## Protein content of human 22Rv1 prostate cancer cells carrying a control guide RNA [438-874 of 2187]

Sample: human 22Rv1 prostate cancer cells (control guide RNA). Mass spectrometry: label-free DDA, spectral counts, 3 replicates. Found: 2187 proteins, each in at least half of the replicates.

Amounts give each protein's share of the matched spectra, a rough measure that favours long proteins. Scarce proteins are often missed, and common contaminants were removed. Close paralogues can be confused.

Gene,Description,Amount (%)
ETFA,Electron transfer flavoprotein subunit alpha,0.066
RPL27,Large ribosomal subunit protein eL27,0.065
HDGF,Heparin binding growth factor,0.065
SRSF2,Serine/arginine-rich splicing factor 2,0.065
PSMC3,26S proteasome regulatory subunit 6A,0.065
RPS12,Small ribosomal subunit protein eS12,0.065
CTNNA1,Catenin alpha-1,0.065
RPL15,Large ribosomal subunit protein eL15,0.065
EIF4H,Eukaryotic translation initiation factor 4H,0.065
NOP58,Nucleolar protein 58,0.065
HSPA4L,Heat shock 70 kDa protein 4L,0.065
EIF3I,Eukaryotic translation initiation factor 3 subunit I,0.065
CBX3,Chromobox protein homolog 3,0.065
SNU13,NHP2-like protein 1,0.064
NSFL1C,NSFL1 cofactor p47,0.064
TOMM70,Mitochondrial import receptor subunit TOM70,0.064
SMC4,Structural maintenance of chromosomes protein 4,0.064
PNN,Pinin,0.064
PSMD2,26S proteasome non-ATPase regulatory subunit 2,0.064
TXNDC5,Thioredoxin domain-containing protein 5,0.064
GCN1,Stalled ribosome sensor GCN1,0.064
TARDBP,TAR DNA-binding protein 43,0.063
IARS2,"Isoleucine--tRNA ligase, mitochondrial",0.063
ERP29,Endoplasmic reticulum resident protein 29,0.063
YWHAH,14-3-3 protein eta,0.063
RPL12,Large ribosomal subunit protein uL11,0.063
PCMT1,Protein-L-isoaspartate(D-aspartate) O-methyltransferase,0.062
APEX1,DNA repair nuclease/redox regulator APEX1,0.062
PRRC2A,Protein PRRC2A,0.062
PCK2,"Phosphoenolpyruvate carboxykinase [GTP], mitochondrial",0.062
EIF5B,Eukaryotic translation initiation factor 5B,0.062
STMN1,Stathmin,0.061
RPL24,Large ribosomal subunit protein eL24,0.061
BSG,Basigin,0.061
ECHS1,"Enoyl-CoA hydratase, mitochondrial",0.061
TCEA1,Transcription elongation factor A protein 1,0.061
ASNS,Asparagine synthetase [glutamine-hydrolyzing],0.061
FARSB,Phenylalanine--tRNA ligase beta subunit,0.061
DFFA,DNA fragmentation factor subunit alpha,0.061
ANXA1,Annexin A1,0.061
SF1,Splicing factor 1,0.061
TRA2B,Transformer-2 protein homolog beta,0.06
PSMA3,Proteasome subunit alpha type-3,0.06
VAPB,Vesicle-associated membrane protein-associated protein B/C,0.06
RANBP2,E3 SUMO-protein ligase RanBP2,0.06
RAC1,small monomeric GTPase,0.06
SNRPB,Small nuclear ribonucleoprotein-associated proteins B and B',0.06
TBCA,Tubulin-specific chaperone A,0.059
RPL21,Large ribosomal subunit protein eL21,0.059
SEPTIN2,Septin-2,0.059
NANS,N-acetylneuraminate-9-phosphate synthase,0.059
PRPF40A,Pre-mRNA-processing factor 40 homolog A,0.059
HP1BP3,Heterochromatin protein 1-binding protein 3,0.059
RPS15A,Small ribosomal subunit protein uS8,0.059
GATD3,"Glutamine amidotransferase-like class 1 domain-containing protein 3, mitochondrial",0.059
RBM15,RNA-binding protein 15,0.059
RPA1,Replication protein A 70 kDa DNA-binding subunit,0.059
CAPZA1,F-actin-capping protein subunit alpha-1,0.058
IGF2BP3,Insulin-like growth factor 2 mRNA-binding protein 3,0.058
GNL3,Guanine nucleotide-binding protein-like 3,0.058
SNRPD2,Small nuclear ribonucleoprotein Sm D2,0.058
SARNP,SAP domain-containing ribonucleoprotein,0.058
RBM4,RNA-binding protein 4,0.057
RPL14,Large ribosomal subunit protein eL14,0.057
LTA4H,Leukotriene A-4 hydrolase,0.057
DPYSL2,Dihydropyrimidinase-related protein 2,0.057
PDCD11,Protein RRP5 homolog,0.057
MRE11,Double-strand break repair protein MRE11,0.057
KARS1,Lysine--tRNA ligase,0.056
CAPZB,F-actin-capping protein subunit beta,0.056
NSF,Vesicle-fusing ATPase,0.056
ALDH9A1,4-trimethylaminobutyraldehyde dehydrogenase,0.056
U2AF2,Splicing factor U2AF 65 kDa subunit,0.056
RBM12,RNA-binding protein 12,0.056
ESD,S-formylglutathione hydrolase,0.056
RPS25,Small ribosomal subunit protein eS25,0.056
SNRPA,U1 small nuclear ribonucleoprotein A,0.055
PDCD5,Programmed cell death protein 5,0.055
EIF3D,Eukaryotic translation initiation factor 3 subunit D,0.055
PSMD3,26S proteasome non-ATPase regulatory subunit 3,0.055
LARP1,La-related protein 1,0.055
RHOA,Transforming protein RhoA,0.055
ERH,Enhancer of rudimentary homolog,0.055
GSTO1,Glutathione S-transferase omega-1,0.055
RAB11B,Ras-related protein Rab-11B,0.055
OLA1,Obg-like ATPase 1,0.055
CALU,Calumenin,0.055
EIF3L,Eukaryotic translation initiation factor 3 subunit L,0.054
RPL35A,Large ribosomal subunit protein eL33,0.054
MIF,Macrophage migration inhibitory factor,0.054
RPS10,Small ribosomal subunit protein eS10,0.054
DDX18,ATP-dependent RNA helicase DDX18,0.054
KRT18,"Keratin, type I cytoskeletal 18",0.054
DARS2,"Aspartate--tRNA ligase, mitochondrial",0.054
ACADM,"Medium-chain specific acyl-CoA dehydrogenase, mitochondrial",0.054
PRPS1,Ribose-phosphate pyrophosphokinase 1,0.054
BUB3,Mitotic checkpoint protein BUB3,0.054
PSMD6,26S proteasome non-ATPase regulatory subunit 6,0.054
TP53,Cellular tumor antigen p53,0.054
ARHGDIA,Rho GDP-dissociation inhibitor 1,0.053
MSH2,DNA mismatch repair protein Msh2,0.053
XRN2,5'-3' exoribonuclease 2,0.053
PSMC1,26S proteasome regulatory subunit 4,0.053
PSMB5,Proteasome subunit beta type-5,0.053
NUP93,Nuclear pore complex protein Nup93,0.052
DLAT,"Dihydrolipoyllysine-residue acetyltransferase component of pyruvate dehydrogenase complex, mitochondrial",0.052
GTF2I,General transcription factor II-I,0.052
PDLIM1,PDZ and LIM domain protein 1,0.052
CHCHD3,Coiled-coil-helix-coiled-coil-helix domain containing 3,0.052
KIF11,Kinesin-like protein KIF11,0.052
EEF1B2,Elongation factor 1-beta,0.052
UPF1,Regulator of nonsense transcripts 1,0.052
ALDH1B1,"Aldehyde dehydrogenase X, mitochondrial",0.052
HADH,"Hydroxyacyl-coenzyme A dehydrogenase, mitochondrial",0.052
RDX,Radixin,0.052
HMGN2,Non-histone chromosomal protein HMG-17,0.052
WBP11,WW domain-binding protein 11,0.052
ATP5PO,"ATP synthase peripheral stalk subunit OSCP, mitochondrial",0.051
PLIN3,Perilipin-3,0.051
CPSF6,Cleavage and polyadenylation specificity factor subunit 6,0.051
PYCR2,Pyrroline-5-carboxylate reductase 2,0.051
CSTF2,Cleavage stimulation factor subunit 2,0.051
NUP153,Nuclear pore complex protein Nup153,0.051
WARS1,"Tryptophan--tRNA ligase, cytoplasmic",0.051
PNP,Purine nucleoside phosphorylase,0.051
IDH2,"Isocitrate dehydrogenase [NADP], mitochondrial",0.051
YWHAQ,14-3-3 protein theta,0.051
G3BP2,Ras GTPase-activating protein-binding protein 2,0.051
MYL6,Myosin light chain 6,0.051
RPS28,Small ribosomal subunit protein eS28,0.051
HK1,Hexokinase-1,0.051
FLNC,Filamin-C,0.05
SAE1,SUMO-activating enzyme subunit 1,0.05
FKBP5,Peptidyl-prolyl cis-trans isomerase FKBP5,0.05
RPS20,Small ribosomal subunit protein uS10,0.05
RPL28,Large ribosomal subunit protein eL28,0.05
DNAJC8,DnaJ homolog subfamily C member 8,0.05
PSMA7,Proteasome subunit alpha type-7,0.05
TUBB2A,Tubulin beta-2A chain,0.05
GMPS,GMP synthase [glutamine-hydrolyzing],0.05
SEPTIN11,Septin,0.049
RRP1,Ribosomal RNA processing protein 1 homolog A,0.049
HARS1,"Histidine--tRNA ligase, cytoplasmic",0.049
H3BNC9,Cytoplasmic polyadenylation element-binding protein 1,0.049
EBNA1BP2,EBNA1 binding protein 2,0.049
GSPT1,Eukaryotic peptide chain release factor GTP-binding subunit ERF3A,0.049
PTGES3,Prostaglandin E synthase 3,0.049
NDUFS1,"NADH-ubiquinone oxidoreductase 75 kDa subunit, mitochondrial",0.049
PCBP2,Poly(rC)-binding protein 2,0.049
SUMO2,Small ubiquitin-related modifier 2,0.048
RAB7A,Ras-related protein Rab-7a,0.048
RPL11,Large ribosomal subunit protein uL5,0.048
DYNLL1,"Dynein light chain 1, cytoplasmic",0.048
FABP5,Fatty acid-binding protein 5,0.048
H2AZ1,Histone H2A.Z,0.048
ERLIN2,Erlin-2,0.048
COPB2,Coatomer subunit beta',0.048
CNN3,Calponin-3,0.048
LAP3,Cytosol aminopeptidase,0.048
NAA10,N-alpha-acetyltransferase 10,0.048
AHSA1,Activator of 90 kDa heat shock protein ATPase homolog 1,0.048
DLST,"Dihydrolipoyllysine-residue succinyltransferase component of 2-oxoglutarate dehydrogenase complex, mitochondrial",0.048
CSNK2A1,Casein kinase II subunit alpha,0.048
PRDX4,Peroxiredoxin-4,0.048
SEC23A,Protein transport protein Sec23A,0.048
RPL36,Large ribosomal subunit protein eL36,0.048
USP7,Ubiquitin carboxyl-terminal hydrolase 7,0.047
PPIF,"Peptidyl-prolyl cis-trans isomerase F, mitochondrial",0.047
PRKAR2A,cAMP-dependent protein kinase type II-alpha regulatory subunit,0.047
DDX27,Probable ATP-dependent RNA helicase DDX27,0.047
SLC25A24,Mitochondrial adenyl nucleotide antiporter SLC25A24,0.047
SNRPA1,U2 small nuclear ribonucleoprotein A',0.047
RPL19,Ribosomal protein L19,0.047
SUB1,Activated RNA polymerase II transcriptional coactivator p15,0.047
BLMH,Bleomycin hydrolase,0.047
CAD,Multifunctional protein CAD,0.047
RRP12,RRP12-like protein,0.046
PPP1CB,Serine/threonine-protein phosphatase PP1-beta catalytic subunit,0.046
RPL18A,Large ribosomal subunit protein eL20,0.046
PGLS,6-phosphogluconolactonase,0.046
PUF60,Poly(U)-binding-splicing factor PUF60,0.046
VDAC3,Non-selective voltage-gated ion channel VDAC3,0.046
CLIC1,Chloride intracellular channel protein 1,0.046
EIF3E,Eukaryotic translation initiation factor 3 subunit E,0.046
COX6B1,Cytochrome c oxidase subunit 6B1,0.046
WDR1,WD repeat domain 1,0.046
CYB5R3,cytochrome-b5 reductase,0.046
NARS1,"Asparagine--tRNA ligase, cytoplasmic",0.046
WDR43,WD repeat-containing protein 43,0.045
RFC4,Replication factor C subunit 4,0.045
GRPEL1,"GrpE protein homolog 1, mitochondrial",0.045
ATP5F1C,"ATP synthase F(1) complex subunit gamma, mitochondrial",0.045
ARCN1,Coatomer subunit delta,0.045
CNP,"2',3'-cyclic-nucleotide 3'-phosphodiesterase",0.045
UBE2V1,Ubiquitin-conjugating enzyme E2 variant 1,0.045
RPL30,Large ribosomal subunit protein eL30,0.045
UBE2M,NEDD8-conjugating enzyme Ubc12,0.045
PPAT,Amidophosphoribosyltransferase,0.045
ACTN1,F-actin cross-linking protein,0.045
APMAP,Adipocyte plasma membrane-associated protein,0.045
NAXE,NAD(P)H-hydrate epimerase,0.045
DDX19A,ATP-dependent RNA helicase DDX19A,0.045
LASP1,LIM and SH3 domain protein 1,0.045
NUDC,Nuclear migration protein nudC,0.044
NAP1L4,Nucleosome assembly protein 1-like 4,0.044
PSMA2,Proteasome subunit alpha type-2,0.044
UBE2I,SUMO-conjugating enzyme UBC9,0.044
ACTR1A,Alpha-centractin,0.044
SNX2,Sorting nexin-2,0.044
APRT,Adenine phosphoribosyltransferase,0.044
RPRD1B,Regulation of nuclear pre-mRNA domain-containing protein 1B,0.044
PRMT5,Protein arginine N-methyltransferase 5,0.043
ADSL,Adenylosuccinate lyase,0.043
PPP2CB,Serine/threonine-protein phosphatase 2A catalytic subunit beta isoform,0.043
CKAP2,Cytoskeleton-associated protein 2,0.043
DIAPH1,Protein diaphanous homolog 1,0.043
NUDT21,Cleavage and polyadenylation specificity factor subunit 5,0.043
PSMD13,26S proteasome non-ATPase regulatory subunit 13,0.043
HPRT1,Hypoxanthine-guanine phosphoribosyltransferase,0.042
PRDX5,"Peroxiredoxin-5, mitochondrial",0.042
HYOU1,Hypoxia up-regulated protein 1,0.042
RPL27A,Large ribosomal subunit protein uL15,0.042
TTLL12,Tubulin--tyrosine ligase-like protein 12,0.042
HSPA2,Heat shock-related 70 kDa protein 2,0.042
RPRD1A,Regulation of nuclear pre-mRNA domain-containing protein 1A,0.042
COX5B,"Cytochrome c oxidase subunit 5B, mitochondrial",0.042
B4DLN1,Mitochondrial dicarboxylate carrier,0.042
RPS26,Small ribosomal subunit protein eS26,0.042
PSMD4,26S proteasome non-ATPase regulatory subunit 4,0.042
TXNRD1,"Thioredoxin reductase 1, cytoplasmic",0.042
ATP5PD,"ATP synthase peripheral stalk subunit d, mitochondrial",0.042
FH,"Fumarate hydratase, mitochondrial",0.042
SEPTIN7,Septin,0.041
ANP32E,Acidic leucine-rich nuclear phosphoprotein 32 family member E,0.041
PRPSAP2,Phosphoribosyl pyrophosphate synthase-associated protein 2,0.041
SUCLA2,Succinate--CoA ligase,0.041
UROD,Uroporphyrinogen decarboxylase,0.041
COX4I1,"Cytochrome c oxidase subunit 4 isoform 1, mitochondrial",0.041
NUP50,Nuclear pore complex protein Nup50,0.041
EIF3H,Eukaryotic translation initiation factor 3 subunit H,0.041
DDT,D-dopachrome decarboxylase,0.041
UBTF,Nucleolar transcription factor 1,0.041
CSTF3,Cleavage stimulation factor subunit 3,0.041
ATP6V1B2,"V-type proton ATPase subunit B, brain isoform",0.041
GLRX3,Glutaredoxin-3,0.04
IPO7,Importin-7,0.04
PPID,Peptidyl-prolyl cis-trans isomerase D,0.04
SEC22B,Vesicle-trafficking protein SEC22b,0.04
PSME3,Proteasome activator complex subunit 3,0.04
LSM4,U6 snRNA-associated Sm-like protein LSm4,0.04
PSMA4,Proteasome subunit alpha type-4,0.04
ZRANB2,Zinc finger Ran-binding domain-containing protein 2,0.04
PSMD7,26S proteasome non-ATPase regulatory subunit 7,0.04
PFKP,ATP-dependent 6-phosphofructokinase,0.04
SLC25A13,"Electrogenic aspartate/glutamate antiporter SLC25A13, mitochondrial",0.04
TBCB,Tubulin-folding cofactor B,0.04
C1QBP,"Complement component 1 Q subcomponent-binding protein, mitochondrial",0.04
ACTR3,Actin-related protein 3,0.04
EIF4G2,Eukaryotic translation initiation factor 4 gamma 2,0.04
DHX30,ATP-dependent RNA helicase DHX30,0.04
COPB1,Coatomer subunit beta,0.04
LBR,Delta(14)-sterol reductase LBR,0.04
PPIH,Peptidyl-prolyl cis-trans isomerase H,0.039
RPLP2,Large ribosomal subunit protein P2,0.039
RCN1,Reticulocalbin-1,0.039
VAT1,Synaptic vesicle membrane protein VAT-1 homolog,0.039
DBN1,Drebrin,0.039
TES,Testin,0.039
SNW1,SNW domain-containing protein 1,0.039
RPL31,Large ribosomal subunit protein eL31,0.039
RPL34,Large ribosomal subunit protein eL34,0.039
DDX6,Probable ATP-dependent RNA helicase DDX6,0.039
CMPK1,UMP-CMP kinase,0.039
NAMPT,Nicotinamide phosphoribosyltransferase,0.039
PSMB1,Proteasome subunit beta type-1,0.039
SLIRP,"SRA stem-loop-interacting RNA-binding protein, mitochondrial",0.039
MTA2,Metastasis-associated protein MTA2,0.039
RADX,RPA-related protein RADX,0.039
MAPK1,Mitogen-activated protein kinase 1,0.039
PYCR1,"Pyrroline-5-carboxylate reductase 1, mitochondrial",0.038
UBAP2L,Ubiquitin-associated protein 2-like,0.038
RNPS1,RNA-binding protein with serine-rich domain 1,0.038
SLC25A11,Mitochondrial 2-oxoglutarate/malate carrier protein,0.038
DBNL,Drebrin-like protein,0.038
SUCLG1,"Succinate--CoA ligase [ADP/GDP-forming] subunit alpha, mitochondrial",0.038
AIMP1,Aminoacyl tRNA synthase complex-interacting multifunctional protein 1,0.038
PSPC1,Paraspeckle component 1,0.038
UBE2L3,Ubiquitin-conjugating enzyme E2 L3,0.038
H2AC4,Histone H2A type 1-B/E,0.038
AFDN,Afadin,0.038
PES1,Pescadillo homolog,0.038
ENAH,Protein enabled homolog,0.038
ECH1,"Delta(3,5)-Delta(2,4)-dienoyl-CoA isomerase, mitochondrial",0.038
CSTB,Cystatin-B,0.038
EDC4,Enhancer of mRNA-decapping protein 4,0.038
RFC3,Replication factor C subunit 3,0.038
SAP18,Histone deacetylase complex subunit SAP18,0.037
OGDH,2-oxoglutarate dehydrogenase complex component E1,0.037
RBBP4,Histone-binding protein RBBP4,0.037
RAE1,mRNA export factor RAE1,0.037
RPS21,Small ribosomal subunit protein eS21,0.037
EIF3G,Eukaryotic translation initiation factor 3 subunit G,0.037
SRM,Spermidine synthase,0.037
LUC7L3,Luc7-like protein,0.037
STOML2,"Stomatin-like protein 2, mitochondrial",0.037
GNB1,Guanine nucleotide-binding protein G(I)/G(S)/G(T) subunit beta-1,0.037
NNT,"NAD(P) transhydrogenase, mitochondrial",0.037
RPL35,Large ribosomal subunit protein uL29,0.037
EIF3F,Eukaryotic translation initiation factor 3 subunit F,0.037
GDI1,Rab GDP dissociation inhibitor alpha,0.037
USO1,General vesicular transport factor p115,0.037
CSTF1,Cleavage stimulation factor subunit 1,0.037
MAGOH,Protein mago nashi homolog,0.037
DDX46,Probable ATP-dependent RNA helicase DDX46,0.036
AKAP12,A-kinase anchor protein 12,0.036
CYC1,"Cytochrome c1, heme protein, mitochondrial",0.036
TIMM13,Mitochondrial import inner membrane translocase subunit Tim13,0.036
DPYSL3,Dihydropyrimidinase-related protein 3,0.036
HDAC1,Histone deacetylase 1,0.036
FAM136A,Protein FAM136A,0.036
PLRG1,Pleiotropic regulator 1,0.036
PSMA5,Proteasome subunit alpha type-5,0.036
FSCN1,Fascin,0.036
PAFAH1B3,Platelet-activating factor acetylhydrolase IB subunit alpha1,0.036
BRD2,Bromodomain-containing protein 2,0.036
PELP1,"Proline-, glutamic acid- and leucine-rich protein 1",0.036
ZFR,Zinc finger RNA-binding protein,0.036
SRSF10,Serine/arginine-rich splicing factor 10,0.036
H1-2,Histone H1.2,0.036
HMGA1,High mobility group protein HMG-I/HMG-Y,0.036
PBK,Lymphokine-activated killer T-cell-originated protein kinase,0.036
NHLRC2,NHL repeat-containing protein 2,0.035
SLC1A5,Neutral amino acid transporter B(0),0.035
SGTA,Small glutamine-rich tetratricopeptide repeat-containing protein alpha,0.035
TPT1,Translationally-controlled tumor protein,0.035
BRIX1,Ribosome biogenesis protein BRX1 homolog,0.035
CTNNBL1,Beta-catenin-like protein 1,0.035
RPS27,Small ribosomal subunit protein eS27,0.035
RBM25,RNA-binding protein 25,0.035
U2AF1,Splicing factor U2AF 35 kDa subunit,0.035
GNL1,Guanine nucleotide-binding protein-like 1,0.035
NAT10,RNA cytidine acetyltransferase,0.035
SON,Protein SON,0.035
TMED10,Transmembrane emp24 domain-containing protein 10,0.035
OGA,Protein O-GlcNAcase,0.035
DCTN1,Dynactin subunit 1,0.035
DNM2,Dynamin-2,0.035
PPP1CA,Serine/threonine-protein phosphatase PP1-alpha catalytic subunit,0.035
TIMM44,Mitochondrial import inner membrane translocase subunit TIM44,0.035
NUP210,Nuclear pore membrane glycoprotein 210,0.035
CHTOP,Chromatin target of PRMT1,0.035
MTCH2,Mitochondrial carrier homolog 2,0.035
SRSF4,Serine/arginine-rich splicing factor 4,0.034
PGRMC1,Membrane-associated progesterone receptor component 1,0.034
CLIC4,Chloride intracellular channel protein 4,0.034
GSR,"Glutathione reductase, mitochondrial",0.034
DNAJA2,DnaJ homolog subfamily A member 2,0.034
SRP68,Signal recognition particle subunit SRP68,0.034
COA6,Cytochrome c oxidase assembly factor 6 homolog,0.034
HMOX2,Heme oxygenase 2,0.034
CPOX,"Oxygen-dependent coproporphyrinogen-III oxidase, mitochondrial",0.034
MRPL15,Large ribosomal subunit protein uL15m,0.034
TOR1AIP1,Torsin-1A-interacting protein 1,0.034
ALDH2,"Aldehyde dehydrogenase, mitochondrial",0.034
CBX5,Chromobox protein homolog 5,0.034
GSS,Glutathione synthetase,0.034
CSNK2B,Casein kinase II subunit beta,0.034
MAGED2,Melanoma-associated antigen D2,0.033
CLINT1,Clathrin interactor 1,0.033
TOMM40,Mitochondrial import receptor subunit TOM40 homolog,0.033
PSMB7,Proteasome subunit beta type-7,0.033
SNX3,Sorting nexin-3,0.033
DNAJB1,DnaJ homolog subfamily B member 1,0.033
SEPTIN9,Septin-9,0.033
RPL32,Ribosomal protein L32,0.033
COA7,Cytochrome c oxidase assembly factor 7,0.033
PPP5C,Serine/threonine-protein phosphatase 5,0.033
CDC42,Cell division control protein 42 homolog,0.033
FTSJ3,pre-rRNA 2'-O-ribose RNA methyltransferase FTSJ3,0.033
RPL9,Large ribosomal subunit protein uL6,0.033
NOC2L,Nucleolar complex protein 2 homolog,0.033
TXNDC12,Thioredoxin domain-containing protein 12,0.033
SEC24C,Protein transport protein Sec24C,0.033
SRP14,Signal recognition particle 14 kDa protein,0.033
GPX1,Glutathione peroxidase 1,0.033
ACOT7,Cytosolic acyl coenzyme A thioester hydrolase,0.033
PHF6,PHD finger protein 6,0.033
POLDIP3,Polymerase delta-interacting protein 3,0.033
RNH1,Ribonuclease inhibitor,0.033
DNAJC9,DnaJ homolog subfamily C member 9,0.033
FIP1L1,Pre-mRNA 3'-end-processing factor FIP1,0.033
FKBP1A,Peptidyl-prolyl cis-trans isomerase FKBP1A,0.033
SNRPB2,U2 small nuclear ribonucleoprotein B'',0.032
RPL38,Large ribosomal subunit protein eL38,0.032
EIF5,Eukaryotic translation initiation factor 5,0.032
IDH3B,Isocitrate dehydrogenase,0.032
AKR7A2,Aflatoxin B1 aldehyde reductase member 2,0.032
DENR,Density-regulated protein,0.032
RFC2,Replication factor C subunit 2,0.032
TIAL1,Nucleolysin TIAR,0.032
TRMT10C,tRNA methyltransferase 10 homolog C,0.032
LMAN1,Protein ERGIC-53,0.032
PHF5A,PHD finger-like domain-containing protein 5A,0.032
PNPT1,"Polyribonucleotide nucleotidyltransferase 1, mitochondrial",0.032
CTNND1,Catenin delta-1,0.032
VARS1,Valine--tRNA ligase,0.032
SDHB,"Succinate dehydrogenase [ubiquinone] iron-sulfur subunit, mitochondrial",0.032
SRP9,Signal recognition particle 9 kDa protein,0.032
PMPCB,Mitochondrial-processing peptidase subunit beta,0.032
SMU1,WD40 repeat-containing protein SMU1,0.031
COX6C,Cytochrome c oxidase subunit 6C,0.031
NUCKS1,Nuclear ubiquitous casein and cyclin-dependent kinase substrate 1,0.031
SUMO1,Small ubiquitin like modifier 1,0.031
NHERF1,Na(+)/H(+) exchange regulatory cofactor NHE-RF1,0.031
TSN,Translin,0.031
POLR2B,DNA-directed RNA polymerase II subunit RPB2,0.031
RAB5C,Ras-related protein Rab-5C,0.031
RECQL,ATP-dependent DNA helicase Q1,0.031
DRG1,Developmentally-regulated GTP-binding protein 1,0.031
DDAH1,"N(G),N(G)-dimethylarginine dimethylaminohydrolase 1",0.031
DAZAP1,DAZ-associated protein 1,0.031
BYSL,Bystin,0.031
CTNNB1,Catenin beta 1,0.031
TOMM22,Mitochondrial import receptor subunit TOM22 homolog,0.031
RRBP1,Ribosome-binding protein 1,0.031
VTA1,Vacuolar protein sorting-associated protein VTA1 homolog,0.03
FKBP10,Peptidyl-prolyl cis-trans isomerase FKBP10,0.03
LYAR,Cell growth-regulating nucleolar protein,0.03
PDCD6,Programmed cell death protein 6,0.03
TPD52L2,Tumor protein D54,0.03
CDK1,Cyclin dependent kinase 1,0.03
SLC25A1,"Tricarboxylate transport protein, mitochondrial",0.03
SNRPD3,Small nuclear ribonucleoprotein Sm D3,0.03
RPF2,Ribosome production factor 2 homolog,0.03
HNRNPH2,Heterogeneous nuclear ribonucleoprotein H2,0.03
COPS4,COP9 signalosome complex subunit 4,0.03
ACAT2,"Acetyl-CoA acetyltransferase, cytosolic",0.03